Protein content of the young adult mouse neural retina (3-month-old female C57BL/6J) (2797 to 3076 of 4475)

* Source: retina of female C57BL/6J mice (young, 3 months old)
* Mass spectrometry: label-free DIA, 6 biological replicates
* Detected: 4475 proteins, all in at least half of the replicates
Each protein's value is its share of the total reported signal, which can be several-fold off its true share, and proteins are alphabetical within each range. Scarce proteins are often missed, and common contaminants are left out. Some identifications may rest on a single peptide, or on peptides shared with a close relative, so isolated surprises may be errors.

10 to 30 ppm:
* Abcf2 (ATP-binding cassette sub-family F member 2) [Q99LE6]
* Ablim1 (Actin-binding LIM protein 1) [Q8K4G5]
* Abr (Active breakpoint cluster region-related protein) [Q5SSL4]
* Agap3 (Arf-GAP with GTPase, ANK repeat and PH domain-containing protein 3) [Q8VHH5]
* Agl (Glycogen debranching enzyme) [F8VPN4]
* Akap12 (A-kinase anchor protein 12) [Q9WTQ5]
* Aktip (AKT-interacting protein) [Q64362]
* Amdhd2 (N-acetylglucosamine-6-phosphate deacetylase) [Q8JZV7]
* Ank1 (Ankyrin-1) [Q02357]
* Ap3b1 (AP-3 complex subunit beta-1) [Q9Z1T1]
* Aplp2 (Amyloid beta precursor like protein 2) [Q06335]
* Arfgef1 (Brefeldin A-inhibited guanine nucleotide-exchange protein 1) [G3X9K3]
* Arhgef9 (Rho guanine nucleotide exchange factor 9) [Q3UTH8]
* Arid1a (AT-rich interactive domain-containing protein 1A) [A2BH40]
* Arl2 (ADP-ribosylation factor-like protein 2) [Q9D0J4]
* Armt1 (Damage-control phosphatase ARMT1) [A6H630]
* Atg7 (Ubiquitin-like modifier-activating enzyme ATG7) [Q9D906]
* Atrx (Transcriptional regulator ATRX) [Q61687]
* Borcs5 (BLOC-1-related complex subunit 5) [Q9D920]
* Bpgm (Bisphosphoglycerate mutase) [P15327]
* Braf (Serine/threonine-protein kinase B-raf) [P28028]
* Brsk2 (Serine/threonine-protein kinase BRSK2) [Q69Z98]
* C1ql1 (C1q-related factor) [O88992]
* Cacna2d2 (Voltage-dependent calcium channel subunit alpha-2/delta-2) [Q6PHS9]
* Casp3 (Caspase-3) [P70677]
* Cbx5 (Chromobox protein homolog 5) [Q61686]
* Cbx8 (Chromobox protein homolog 8) [Q9QXV1]
* Ccdc22 (Coiled-coil domain-containing protein 22) [Q9JIG7]
* Chkb (Choline/ethanolamine kinase) [O55229]
* Chordc1 (Cysteine and histidine-rich domain-containing protein 1) [Q9D1P4]
* Chp1 (Calcineurin B homologous protein 1) [P61022]
* Clic6 (Chloride intracellular channel protein 6) [Q8BHB9]
* Clybl (Citramalyl-CoA lyase, mitochondrial) [Q8R4N0]
* Cnot9 (CCR4-NOT transcription complex subunit 9) [Q9JKY0]
* Cox14 (Cytochrome c oxidase assembly protein COX14) [Q8BH51]
* Cox7a1 (Cytochrome c oxidase subunit 7A1, mitochondrial) [P56392]
* Cryzl1 (Quinone oxidoreductase-like protein 1) [Q921W4]
* Csad (Cysteine sulfinic acid decarboxylase) [Q9DBE0]
* Ctnnd2 (Catenin delta-2) [O35927]
* Cwf19l1 (CWF19-like protein 1) [Q8CI33]
* Cxadr (Coxsackievirus and adenovirus receptor homolog) [P97792]
* Dcun1d1 (DCN1-like protein 1) [Q9QZ73]
* Dda1 (DET1- and DDB1-associated protein 1) [Q9D9Z5]
* Derl1 (Derlin-1) [Q99J56]
* Derpc (Decreased expression in renal and prostate cancer protein) [P0CG14]
* Dgki (Diacylglycerol kinase iota) [D3YWQ0]
* Dhfr (Dihydrofolate reductase) [P00375]
* Dhrs4 (Dehydrogenase/reductase SDR family member 4) [Q99LB2]
* Dhx16 (RNA helicase) [G3X8X0]
* Dip2b (Disco-interacting protein 2 homolog B) [Q3UH60]
* Dmac2l (ATP synthase subunit s, mitochondrial) [Q9CRA7]
* Dnajc17 (DnaJ homolog subfamily C member 17) [Q91WT4]
* Dus3l (tRNA-dihydrouridine(47) synthase) [A0A0R4IZY9]
* Dynll1 (Dynein light chain 1, cytoplasmic) [P63168]
* Efr3a (Protein EFR3 homolog A) [Q8BG67]
* Ehd1 (EH domain-containing protein 1) [Q9WVK4]
* Elfn2 (Protein phosphatase 1 regulatory subunit 29) [Q68FM6]
* Elmod1 (ELMO domain-containing protein 1) [Q3V1U8]
* Emc7 (Endoplasmic reticulum membrane protein complex subunit 7) [Q9EP72]
* Epn3 (Epsin-3) [Q91W69]
* Esyt1 (Extended synaptotagmin-1) [Q3U7R1]
* Exosc2 (Exosome complex component RRP4) [Q8VBV3]
* Exosc5 (Exosome complex component RRP46) [Q9CRA8]
* Exosc8 (Exosome complex component RRP43) [Q9D753]
* Fam3c (Protein FAM3C) [Q91VU0]
* Fam50a (Protein FAM50A) [Q9WV03]
* Fbxo7 (F-box only protein 7) [Q3U7U3]
* Flad1 (FAD synthase) [Q8R123]
* Flywch2 (FLYWCH family member 2) [Q9CQE9]
* Folh1 (Glutamate carboxypeptidase 2) [O35409]
* Fryl (FRY like transcription coactivator) [F8VQ05]
* Fscn2 (Fascin-2) [Q32M02]
* Fubp3 (Far upstream element (FUSE) binding protein 3) [A2AJ72]
* Fyttd1 (UAP56-interacting factor) [Q91Z49]
* Gabra3 (Gamma-aminobutyric acid receptor subunit alpha-3) [P26049]
* Gabrb2 (Gamma-aminobutyric acid receptor subunit beta-2) [P63137]
* Gapvd1 (GTPase-activating protein and VPS9 domain-containing protein 1) [Q6PAR5]
* Gar1 (H/ACA ribonucleoprotein complex subunit 1) [Q9CY66]
* Gcat (2-amino-3-ketobutyrate coenzyme A ligase, mitochondrial) [O88986]
* Gcn1 (Stalled ribosome sensor GCN1) [E9PVA8]
* Get4 (Golgi to ER traffic protein 4 homolog) [Q9D1H7]
* Gfpt1 (Glutamine--fructose-6-phosphate aminotransferase [isomerizing] 1) [P47856]
* Gm56451 (Predicted gene, 56451) [A0A338P6I9]
* Gmppa (Mannose-1-phosphate guanylyltransferase regulatory subunit alpha) [Q922H4]
* Golga2 (Golgin A2) [A0A6I8MX07]
* Gpkow (G-patch domain and KOW motifs-containing protein) [Q56A08]
* Grsf1 (G-rich sequence factor 1) [Q8C5Q4]
* Gtf2e1 (General transcription factor IIE subunit 1) [Q9D0D5]
* Habp4 (Intracellular hyaluronan-binding protein 4) [Q9JKS5]
* Hdac6 (Protein deacetylase HDAC6) [Q9Z2V5]
* Heatr5b (HEAT repeat-containing protein 5B) [Q8C547]
* Heph (Hephaestin) [Q9Z0Z4]
* Hook1 (Protein Hook homolog 1) [Q8BIL5]
* Htt (Huntingtin) [P42859]
* Hypk (Huntingtin-interacting protein K) [Q9CR41]
* Igf1r (Insulin-like growth factor 1 receptor) [Q60751]
* Igsf21 (Immunoglobulin superfamily member 21) [Q7TNR6]
* Ilvbl (2-hydroxyacyl-CoA lyase 2) [Q8BU33]
* Inpp4b (phosphatidylinositol-3,4-bisphosphate 4-phosphatase) [E9PVM1]
* Ipo4 (Importin-4) [Q8VI75]
* Irf2bp1 (Interferon regulatory factor 2-binding protein 1) [Q8R3Y8]
* Itm2b (Integral membrane protein 2B) [O89051]
* Kat7 (Histone acetyltransferase KAT7) [Q5SVQ0]
* Kdsr (3-ketodihydrosphingosine reductase) [Q6GV12]
* Kiaa1549 (UPF0606 protein KIAA1549) [Q68FD9]
* Klc3 (Kinesin light chain 3) [Q91W40]
* Lamtor2 (Ragulator complex protein LAMTOR2) [Q9JHS3]
* Lars2 (Probable leucine--tRNA ligase, mitochondrial) [Q8VDC0]
* Lcn11 (Lipocalin 11) [A2BHR2]
* Lmf2 (Lipase maturation factor 2) [Q8C3X8]
* Lrrc4b (Leucine-rich repeat-containing protein 4B) [P0C192]
* Macroh2a2 (Core histone macro-H2A.2) [Q8CCK0]
* Map2k2 (Dual specificity mitogen-activated protein kinase kinase 2) [Q63932]
* Map4k4 (Mitogen-activated protein kinase kinase kinase kinase 4) [P97820]
* Marcksl1 (MARCKS-related protein) [P28667]
* Max (Protein max) [P28574]
* Mboat7 (Membrane-bound acylglycerophosphatidylinositol O-acyltransferase MBOAT7) [Q8CHK3]
* Mcam (Cell surface glycoprotein MUC18) [Q8R2Y2]
* Mest (Mesoderm-specific transcript protein) [Q07646]
* Mettl26 (Methyltransferase-like 26) [Q9DCS2]
* Mia3 (MIA SH3 domain ER export factor 3) [A0A0R4J2D3]
* Micu3 (Calcium uptake protein 3, mitochondrial) [Q9CTY5]
* Mms19 (MMS19 nucleotide excision repair protein homolog) [Q9D071]
* Morf4l1 (Mortality factor 4 like 1) [A0A087WQB0]
* Mpv17 (Mitochondrial inner membrane protein Mpv17) [P19258]
* Mrrf (Ribosome-recycling factor, mitochondrial) [Q9D6S7]
* Msh6 (DNA mismatch repair protein Msh6) [P54276]
* Mtfr1l (Mitochondrial fission regulator 1-like) [Q9CWE0]
* Mtss2 (Protein MTSS 2) [Q6P9S0]
* Mvd (Diphosphomevalonate decarboxylase) [Q99JF5]
* Myo1b (Unconventional myosin-Ib) [P46735]
* Nasp (Nuclear autoantigenic sperm protein) [Q99MD9]
* Nck1 (SH2/SH3 adapter protein Nck1) [Q99M51]
* Ncs1 (Neuronal calcium sensor 1) [Q8BNY6]
* Nectin2 (Nectin-2) [P32507]
* Nelfb (Negative elongation factor B) [A0A5H1ZRL3]
* Nhlrc2 (NHL repeat-containing protein 2) [Q8BZW8]
* Nol7 (U3 small nucleolar RNA-associated protein NOL7) [Q9D7Z3]
* Nosip (Nitric oxide synthase-interacting protein) [Q9D6T0]
* Nova1 (RNA-binding protein Nova-1) [Q9JKN6]
* Nrm (Nurim) [Q8VC65]
* Nt5c3a (Cytosolic 5'-nucleotidase 3A) [Q9D020]
* Nt5c3b (7-methylguanosine phosphate-specific 5'-nucleotidase) [Q3UFY7]
* Ntmt1 (N-terminal Xaa-Pro-Lys N-methyltransferase 1) [Q8R2U4]
* Nudt16l1 (Tudor-interacting repair regulator protein) [Q8VHN8]
* Nup107 (Nuclear pore complex protein Nup107) [Q8BH74]
* Nup153 (Nuclear pore complex protein Nup153) [E9Q3G8]
* Nup155 (Nuclear pore complex protein Nup155) [Q99P88]
* Nup54 (Nuclear pore complex protein Nup54) [Q8BTS4]
* Osbpl2 (Oxysterol-binding protein-related protein 2) [Q8BX94]
* P33monox (Putative monooxygenase p33MONOX) [Q9DBN4]
* Parva (Alpha-parvin) [Q9EPC1]
* Pax6 (Paired box protein Pax-6) [P63015]
* Pbrm1 (Protein polybromo-1) [Q8BSQ9]
* Pcdh1 (Protocadherin 1) [Q8CFX3]
* Pef1 (Peflin) [Q8BFY6]
* Pex19 (Peroxisomal biogenesis factor 19) [Q8VCI5]
* Phc2 (Polyhomeotic-like protein 2) [Q9QWH1]
* Phyhip (Phytanoyl-CoA hydroxylase-interacting protein) [Q8K0S0]
* Pigg (GPI ethanolamine phosphate transferase 2) [D3Z3Y1]
* Pip4k2a (Phosphatidylinositol 5-phosphate 4-kinase type-2 alpha) [O70172]
* Pip4p1 (Type 1 phosphatidylinositol 4,5-bisphosphate 4-phosphatase) [Q3TWL2]
* Pitpnc1 (Cytoplasmic phosphatidylinositol transfer protein 1) [Q8K4R4]
* Plcd1 (1-phosphatidylinositol 4,5-bisphosphate phosphodiesterase delta-1) [Q8R3B1]
* Plxna2 (Plexin-A2) [P70207]
* Pnma8b (PNMA family member 8B) [G3X9N3]
* Pnpt1 (Polyribonucleotide nucleotidyltransferase 1, mitochondrial) [Q8K1R3]
* Pofut1 (GDP-fucose protein O-fucosyltransferase 1) [Q91ZW2]
* Pold1 (DNA polymerase delta catalytic subunit) [P52431]
* Polr2c (DNA-directed RNA polymerase II subunit RPB3) [P97760]
* Ppfia3 (Liprin-alpha-3) [P60469]
* Ppie (Peptidyl-prolyl cis-trans isomerase E) [Q9QZH3]
* Ppil3 (Peptidyl-prolyl cis-trans isomerase-like 3) [Q9D6L8]
* Ppp2r5a (Serine/threonine-protein phosphatase 2A 56 kDa regulatory subunit alpha isoform) [Q6PD03]
* Ppp2r5c (Serine/threonine-protein phosphatase 2A 56 kDa regulatory subunit gamma isoform) [Q60996]
* Ppp4r2 (Serine/threonine-protein phosphatase 4 regulatory subunit 2) [Q0VGB7]
* Ppp4r3a (Serine/threonine-protein phosphatase 4 regulatory subunit 3A) [Q6P2K6]
* Prcc (Papillary Renal Cell carcinoma (Translocation-associated)) [Q9EQC8]
* Prodh (Proline dehydrogenase 1, mitochondrial) [Q9WU79]
* Prps1l1 (ribose-phosphate diphosphokinase) [Q8C5R8]
* Prune1 (Exopolyphosphatase PRUNE1) [Q8BIW1]
* Pten (Phosphatidylinositol 3,4,5-trisphosphate 3-phosphatase and dual-specificity protein phosphatase PTEN) [O08586]
* Ptp4a1 (Protein tyrosine phosphatase type IVA 1) [Q63739]
* Pts (6-pyruvoyl tetrahydrobiopterin synthase) [Q9R1Z7]
* Q9D937 (Uncharacterized protein C11orf98 homolog)
* Qrich1 (Transcriptional regulator QRICH1) [Q3UA37]
* Rab13 (Ras-related protein Rab-13) [Q9DD03]
* Rab27b (Ras-related protein Rab-27B) [Q99P58]
* Rab3b (Ras-related protein Rab-3B) [Q9CZT8]
* Rab3gap2 (Rab3 GTPase-activating protein non-catalytic subunit) [Q8BMG7]
* Rabep1 (Rab GTPase-binding effector protein 1) [O35551]
* Rd3 (Protein RD3) [Q8BRE0]
* Rexo2 (Oligoribonuclease, mitochondrial) [Q9D8S4]
* Rftn2 (Raftlin-2) [Q8CHX7]
* Rnf113a2 (Ring finger protein 113A2) [Q14B01]
* Rp1 (Oxygen-regulated protein 1) [P56716]
* Rp1l1 (Retinitis pigmentosa 1-like 1 protein) [Q8CGM2]
* Rpe (Ribulose-phosphate 3-epimerase) [Q8VEE0]
* Rpl22l1 (Ribosomal protein eL22-like 1) [Q9D7S7]
* Rpp30 (Ribonuclease P protein subunit p30) [O88796]
* Rraga (Ras-related GTP-binding protein A) [Q80X95]
* Rrbp1 (Ribosome-binding protein 1) [Q99PL5]
* S100a1 (Protein S100) [Q91V77]
* Samd14 (Sterile alpha motif domain-containing protein 14) [Q8K070]
* Sap30bp (SAP30-binding protein) [Q02614]
* Scgb2b2 (Secretoglobin family 2B member 2) [Q6UGQ3]
* Sdcbp (Syntenin-1) [O08992]
* Sec16a (Protein transport protein Sec16A) [E9QAT4]
* Sec23b (Protein transport protein Sec23B) [Q9D662]
* Seh1l (Nucleoporin SEH1) [Q8R2U0]
* Selenom (Selenoprotein M) [Q8VHC3]
* Sh2b1 (SH2B adapter protein 1) [Q91ZM2]
* Six3/Six6 (Homeobox protein SIX3) [Q62233]
* Slc12a2 (Solute carrier family 12, member 2) [E9QM38]
* Slc25a14 (Brain mitochondrial carrier protein 1) [Q9Z2B2]
* Slc44a1 (Choline transporter-like protein 1) [Q6X893]
* Slk (STE20-like serine/threonine-protein kinase) [O54988]
* Smad2 (Mothers against decapentaplegic homolog 2) [Q62432]
* Smarcd2 (SWI/SNF-related matrix-associated actin-dependent regulator of chromatin subfamily D member 2) [Q99JR8]
* Sorbs1 (Sorbin and SH3 domain containing 1) [E9QNA7]
* Sort1 (Sortilin) [Q6PHU5]
* Sp2 (Transcription factor Sp2) [Q9D2H6]
* Sqstm1 (Sequestosome-1) [Q64337]
* Srgap3 (SLIT-ROBO Rho GTPase-activating protein 3) [Q812A2]
* Ssbp1 (Single-stranded DNA-binding protein) [Q8R2K3]
* Stard7 (StAR-related lipid transfer protein 7, mitochondrial) [Q8R1R3]
* Stat3 (Signal transducer and activator of transcription 3) [P42227]
* Stat5b (Signal transducer and activator of transcription 5B) [P42232]
* Steep1 (STING ER exit protein) [Q8VDP2]
* Stim1 (Stromal interaction molecule 1) [P70302]
* Strip1 (Striatin-interacting protein 1) [Q8C079]
* Stx6 (Syntaxin-6) [Q9JKK1]
* Stxbp6 (Syntaxin binding protein 6 (amisyn)) [Q3TYA4]
* Suclg2 (Succinate--CoA ligase [GDP-forming] subunit beta, mitochondrial) [Q9Z2I8]
* Suox (Sulfite oxidase, mitochondrial) [Q8R086]
* Sympk (Symplekin) [Q80X82]
* Taco1 (Translational activator of cytochrome c oxidase 1) [Q8K0Z7]
* Taf15 (TATA-box binding protein associated factor 15) [Q8BQ46]
* Tax1bp1 (Tax1-binding protein 1 homolog) [Q3UKC1]
* Tax1bp3 (Tax1-binding protein 3) [Q9DBG9]
* Tbc1d13 (TBC1 domain family member 13) [Q8R3D1]
* Tbcc (Tubulin-specific chaperone C) [Q8VCN9]
* Tbl1x (F-box-like/WD repeat-containing protein TBL1X) [Q9QXE7]
* Tbl1xr1 (F-box-like/WD repeat-containing protein TBL1XR1) [Q8BHJ5]
* Thnsl1 (Threonine synthase-like 1) [Q8BH55]
* Thoc5 (THO complex 5) [A0A0R4J0J6]
* Thsd7a (Thrombospondin type-1 domain-containing protein 7A) [Q69ZU6]
* Timm17b (Mitochondrial import inner membrane translocase subunit Tim17-B) [Q9Z0V7]
* Tmem126a (Transmembrane protein 126A) [Q9D8Y1]
* Tmem165 (Putative divalent cation/proton antiporter TMEM165) [P52875]
* Tmlhe (Trimethyllysine dioxygenase, mitochondrial) [Q91ZE0]
* Tnpo3 (Transportin-3) [Q6P2B1]
* Tomm40l (Mitochondrial import receptor subunit TOM40B) [Q9CZR3]
* Tprg1l (Tumor protein p63-regulated gene 1-like protein) [Q9DBS2]
* Trappc11 (Trafficking protein particle complex subunit 11) [B2RXC1]
* Trappc2l (Trafficking protein particle complex subunit 2-like protein) [Q9JME7]
* Trim9 (RING-type E3 ubiquitin transferase) [A0A6I8MWZ7]
* Ttc39c (Tetratricopeptide repeat protein 39C) [Q8VE09]
* Ttyh3 (Protein tweety homolog 3) [Q6P5F7]
* Tubb1 (Tubulin beta-1 chain) [A2AQ07]
* Txnl4a (Thioredoxin-like protein 4A) [P83877]
* Uap1l1 (UDP-N-acetylhexosamine pyrophosphorylase-like protein 1) [Q3TW96]
* Ube2o ((E3-independent) E2 ubiquitin-conjugating enzyme UBE2O) [Q6ZPJ3]
* Ube4a (Ubiquitin conjugation factor E4) [G3X9Y5]
* Ubxn2b (UBX domain-containing protein 2B) [Q0KL01]
* Ufl1 (E3 UFM1-protein ligase 1) [Q8CCJ3]
* Umps (Uridine 5'-monophosphate synthase) [P13439]
* Usp4 (Ubiquitin carboxyl-terminal hydrolase 4) [P35123]
* Vps13c (Intermembrane lipid transfer protein VPS13C) [Q8BX70]
* Vps16 (Vacuolar protein sorting-associated protein 16 homolog) [Q920Q4]
* Vps18 (Vacuolar protein sorting-associated protein 18 homolog) [Q8R307]
* Vps36 (Vacuolar protein-sorting-associated protein 36) [Q91XD6]
* Vps37a (Vacuolar protein sorting-associated protein 37A) [Q8CHS8]
* Vps50 (Syndetin) [Q8CI71]
* Vtn (Vitronectin) [P29788]
* Xrcc5 (X-ray repair cross-complementing protein 5) [P27641]
* Ythdf3 (YTH domain-containing family protein 3) [Q8BYK6]
* Zcchc8 (Zinc finger CCHC domain-containing protein 8) [Q9CYA6]
* Znf638 (Zinc finger protein 638) [Q61464]
* Znrd2 (Protein ZNRD2) [P56873]